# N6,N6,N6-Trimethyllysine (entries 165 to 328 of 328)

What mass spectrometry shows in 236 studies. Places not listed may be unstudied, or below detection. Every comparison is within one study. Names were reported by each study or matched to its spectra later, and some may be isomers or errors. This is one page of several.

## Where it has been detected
Fh1fl/fl cells (Mus musculus) | 1 study
Fh1-/- cells (Mus musculus) | 1 study
kidney epithelial cells (Mus musculus) | 1 study
mesenchymal stem cells (Mus musculus) | 1 study
spleen B cells (Mus musculus) | 1 study
hypothalamus neurons (Mus musculus) | 1 study
bone marrow-derived macrophages (Mus musculus) | 1 study
macrophages (Mus musculus) | 1 study
cecal contents (Mus musculus with Eggerthella lenta) | 1 study
large intestine contents (Mus musculus) | 1 study
large intestine contents (Mus musculus with Eggerthella lenta) | 1 study
small intestine contents (Mus musculus with Eggerthella lenta) | 1 study
cultured kidney cells (Mus musculus) | 1 study
fetal brain (Mus musculus) | 1 study
fetal heart (Mus musculus) | 1 study
fetal liver (Mus musculus) | 1 study
placenta (Mus musculus) | 1 study
small intestine (Mus musculus) | 1 study
embryonic liver (Mus musculus) | 1 study
embryonic cerebrospinal fluid (Mus musculus) | 1 study
colon mucosa (Mus musculus) | 1 study
extraocular muscle (Mus musculus) | 1 study
quadriceps muscle (Mus musculus) | 1 study
cortex (Mus musculus) | 1 study
hippocampus (Mus musculus) | 1 study
stomach contents (Mus musculus) | 1 study
proximal small intestine contents (Mus musculus) | 1 study
mid small intestine contents (Mus musculus) | 1 study
distal small intestine contents (Mus musculus) | 1 study
bronchoalveolar lavage fluid (Mus musculus) | 1 study
Pfa1 cells (Mus musculus) | 1 study
cerebral cortex (Mus musculus) | 1 study
extensor digitorum longus muscle (Mus musculus) | 1 study
soleus muscle (Mus musculus) | 1 study
lung tumor-derived cell lines (Mus musculus) | 1 study
3T3-L1 cells (Mus musculus) | 1 study
red blood cells (Mus musculus) | 1 study
astrocytes (Mus musculus) | 1 study
portal vein plasma (Mus musculus) | 1 study
small cell lung cancer cells (Mus musculus) | 1 study
edible part (Ocimum basilicum) | 1 study
leaf (Ocimum basilicum) | 1 study
skeletal muscle (Oryctolagus cuniculus) | 1 study
rumen fluid (Ovis aries) | 1 study
blood (Papio) | 1 study
plant tissue (Passiflora edulis) | 1 study
coral (Pavona decussata) | 1 study
plant tissue (Perilla frutescens) | 1 study
plant tissue (Persicaria chinensis) | 1 study
whole plant tissues (Physcomitrium patens) | 1 study
leaf (Piper) | 1 study
red blood cells (Plasmodium falciparum with Homo sapiens) | 1 study
cultured cells (Porphyromonas gingivalis) | 1 study
blood serum (Rattus norvegicus) | 1 study
cortex (Rattus norvegicus) | 1 study
hypothalamus (Rattus norvegicus) | 1 study
gastrocnemius muscle (Rattus norvegicus) | 1 study
skeletal muscle (vastus lateralis) (Rattus norvegicus) | 1 study
heart (Rattus norvegicus) | 1 study
kidney (Rattus norvegicus) | 1 study
adrenal gland (Rattus norvegicus) | 1 study
colon (Rattus norvegicus) | 1 study
spleen (Rattus norvegicus) | 1 study
ovary (Rattus norvegicus) | 1 study
small intestine (Rattus norvegicus) | 1 study
liver (Rattus norvegicus) | 1 study
brown adipose tissue (Rattus norvegicus) | 1 study
white adipose tissue (Rattus norvegicus) | 1 study
vena cava (Rattus norvegicus) | 1 study
adult female worms (Schistosoma mansoni) | 1 study
plant tissue (Scutellaria barbata) | 1 study
edible part (Solanum lycopersicum) | 1 study
fruit (Solanum lycopersicum) | 1 study
edible part (Solanum tuberosum) | 1 study
plant tissue (Tamarindus indica) | 1 study
several tissues (Triticum aestivum) | 1 study
cultured cells (Trypanosoma brucei brucei) | 1 study
cultured cells (Veillonella parvula) | 1 study
plant tissue (Wisteria sinensis) | 1 study
tadpole (Xenopus tropicalis) | 1 study
tail (Xenopus tropicalis) | 1 study
whole tadpole (Xenopus tropicalis) | 1 study
gut (microbial community with Mus musculus) | 1 study
small intestine contents (microbial community with Mus musculus) | 1 study
cecal contents (microbial community with Mus musculus) | 1 study
feces (microbial community) | 1 study
dental plaque (microbial community with Homo sapiens) | 1 study
small intestine lumen (microbial community with Homo sapiens) | 1 study
stool (microbial community with Homo sapiens) | 1 study
surface seawater (microbial community) | 1 study
deep chlorophyll maximum (microbial community) | 1 study

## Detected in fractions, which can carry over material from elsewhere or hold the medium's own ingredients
egg, polar extract (Apis mellifera) | 1 study
root exudate (Avena barbata) | 1 study
cultured cells, culture medium (Collinsella aerofaciens) | 1 study
cultured cells, culture medium (Eggerthella lenta) | 1 study
HT-29 cells, culture medium (Homo sapiens) | 1 study
Caco-2 cells, culture medium (Homo sapiens) | 1 study
neural progenitor cells, culture medium (Homo sapiens) | 1 study
heart interstitial fluid, interstitial fluid (Mus musculus) | 1 study
kidney interstitial fluid, interstitial fluid (Mus musculus) | 1 study
liver interstitial fluid, interstitial fluid (Mus musculus) | 1 study
lung interstitial fluid, interstitial fluid (Mus musculus) | 1 study
mesenchymal stem cells, cytosol (Mus musculus) | 1 study
mesenchymal stem cells, mitochondria (Mus musculus) | 1 study
culture medium (Mus musculus) | 1 study
cultured cells, culture medium (Veillonella parvula) | 1 study
culture medium (microbial community with Mus musculus) | 1 study

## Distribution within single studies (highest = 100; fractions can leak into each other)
Mus musculus: lung 100, kidney 64, heart 63, liver 35

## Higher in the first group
blood plasma of fasting northern elephant seals; 60 min vs 0 min of insulin infusion, late fasting: 3x (n=4)
plasma from adult humans; septic shock vs ambulatory controls: 1.5x (n=19)
blood plasma of adult male C57BL/10 wild-type and mdx mice; mdx vs wild type, both without stress: 2x (n=8)
blood plasma of adult male C57BL/10 wild-type and mdx mice; mdx vs wild type, both after scruff stress: 2.1x (n=8)
bone marrow-derived macrophages from mice, cultured with L929-conditioned medium; JX06 vs no JX06, both LPS-primed and ATP-stimulated: 1.6x (n=4)
bronchoalveolar lavage fluid of adult male C57BL/6 mice; bleomycin (1 week) vs saline: 2.1x (n=6)
bronchoalveolar lavage fluid of adult male C57BL/6 mice; bleomycin (2 weeks) vs saline: 1.8x (n=6)
cecal contents of 129S1/SvImJ mice; metronidazole vs placebo, both on high-fat diet: 5.5x (n=4)
cecal contents of 129S1/SvImJ mice; vancomycin vs placebo, both on high-fat diet: 2.7x (n=4)
cecal contents of C57BL/6J mice; metronidazole vs placebo, both on high-fat diet: 2.3x (n=4)
cecal contents of C57BL/6J mice; vancomycin vs placebo, both on high-fat diet: 2.2x (n=4)
cecal contents of C57BL/6 mice; DSS colitis (1.5% DSS for 5 days) vs control: 19x (n=5)
luminal contents of the cecum of C57BL/6 mice; amoxicillin vs vehicle: 2.3x (n=6)
cecal contents of BALB/c mice colonized with a 14-member synthetic human gut microbiota vs cecal contents of germ-free BALB/c mice; 14SM colonization vs germ-free, both on fiber-free diet: 1.8x (n=4)
cecal contents of BALB/c mice colonized with a 14-member synthetic human gut microbiota vs cecal contents of germ-free BALB/c mice; 14SM colonization vs germ-free, both on fiber-rich diet: 2x (n=4)
luminal contents of the colon of C57BL/6 mice; amoxicillin vs vehicle: 2.5x (n=5)
feces of adult male C57BL/6 mice; Altered Schaedler flora colonization vs germ-free: 1.5x (n=6)
mouse Fh1-/- kidney-derived cell clones CL1 and CL19 vs mouse Fh1fl/fl kidney-derived cells; Fh1 knockout vs Fh1fl/fl, both with non-targeting siRNA: 4.2x (n=5)
gastrocnemius muscle of 11-week-old male C57BL/6J mice; 7 days hindlimb immobilization vs control: 2.4x (n=4)
gastrocnemius muscle of 4-month-old male C57BL/6J mice; 48 h fasting vs control: 3.5x (n=4)
gastrocnemius muscle of 4-month-old male muscle-specific FoxO1,3,4 triple-knockout mice vs gastrocnemius muscle of 4-month-old male FoxO1,3,4flox/flox mice; FoxO1,3,4 muscle knockout vs FoxO1,3,4flox/flox, both not immobilized: 1.5x (n=4)
gastrocnemius muscle of young (8-week-old) male mice; KPC tumor-bearing vs saline control, young mice: 2.9x (n=5)
hearts of young adult (10-week-old) male C57BL/6J mice; LPS (3 mg/kg, 18 h) vs sham control: 1.6x (n=6)
human HOG oligodendroglioma cells expressing empty vector; BAY 2402234 vs DMSO, in empty-vector cells: 1.7x (n=8)
iPSC-derived forebrain excitatory neurons differentiated in culture for 4 weeks; Fragile X syndrome vs CRISPR-corrected isogenic control: 2x (n=5)
human JHOC5 ovarian cancer cells with doxycycline-inducible FDX2 knockout; FDX2 loss (doxycycline withdrawal for 5 days) vs FDX2 expressed (with doxycycline): 2.3x (n=4)
Fh1 floxed mouse kidney epithelial cells expressing Cas9; Fh1 knockout vs Fh1 floxed, both with Cas9 only: 2.6x (n=3)
Fh1 floxed mouse kidney epithelial cells expressing Cas9; Fh1 knockout vs Fh1 floxed, both with Cas9 only: 2.2x (n=3)
whole 5 dpf zebrafish larvae (pools of 10); CID661578 (10 µM, 24 h) vs DMSO: 2.1x (n=6)
whole 7-day-old zebrafish larvae; ndufs2-/- vs wild type: 1.8x (n=3)

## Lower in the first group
mouse 3T3-L1 cells; MDI differentiation day 8 vs undifferentiated: 1.8x (n=3)
bone marrow-derived macrophages from mice, cultured with L929-conditioned medium; LPS priming and ATP stimulation vs untreated: 4x (n=4)
cecal contents of 129S1/SvImJ mice; high-fat diet (placebo water) vs chow diet: 4x (n=4)
cecal contents of 129S6/SvEvTac mice; high-fat diet (placebo water) vs chow diet: 2.7x (n=4)
cecal contents of C57BL/6J mice; high-fat diet (placebo water) vs chow diet: 3.2x (n=3)
cecal contents of adult male Swiss Webster mice; five-member bacterial community vs germ-free: 1.9x (n=9)
cecal contents of adult male Swiss Webster mice; conventional microbiota vs germ-free: 1.9x (n=3)
cecal contents of adult male Swiss Webster mice; Bacteroides thetaiotaomicron mono-colonization vs germ-free: 1.7x (n=4)
Saccharomyces cerevisiae cells grown in synthetic complete medium; GSH1 deletion vs wild type: 1.5x (n=5)
Veillonella parvula cells grown anaerobically in SK medium; lactate plus nitrate vs nitrate alone: 2.8x (n=3)
feces of germ-free C57BL/6 mice; Bacteroides acidifaciens colonization vs germ-free: 2x (n=4)
feces of germ-free C57BL/6 mice; Clostridia consortium colonization vs germ-free: 6x (n=4)
stool of healthy adult volunteers; exclusive enteral nutrition diet vs omnivore diet: 2.2x (n=10)
feces of adult male Swiss Webster mice; conventional microbiota vs germ-free: 1.8x (n=3)
feces of adult male Swiss Webster mice; Clostridium sporogenes mono-colonization vs germ-free: 2x (n=4)
stool of people with primary Clostridioides difficile infection; week 4 vs week 1 after diagnosis: 7.3x (n=36)
cultured human fibroblasts from patients; 5 days low serum vs standard culture, patient fibroblasts: 5.1x (n=7)
cultured human fibroblasts from patients; 5 days low serum vs standard culture, control fibroblasts: 5x (n=7)
gastrocnemius muscle of 11-week-old male C57BL/6J mice; FoxO1 transgenic vs wild type: 2.6x (n=4)
human iPSC-derived forebrain excitatory neurons after 4 weeks of maturation; fragile X syndrome vs isogenic control: 1.5x (n=3)
human MDA-MB-231 breast cancer cells; p38 gamma knockdown vs scrambled control: 1.7x (n=10)

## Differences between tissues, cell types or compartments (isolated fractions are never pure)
Mus musculus tissue homogenate supernatant; galea vs brain, day 3 post-infection: 1.6x lower (n=5)
Mus musculus; liver vs kidney, both saline-treated: 2.1x lower (n=5)
Mus musculus; liver vs heart: 2.2x lower (n=8)
Mus musculus; lung vs heart: 1.7x higher (n=7)
Mus musculus interstitial fluid; lung vs heart interstitial fluid: 2x higher (n=8)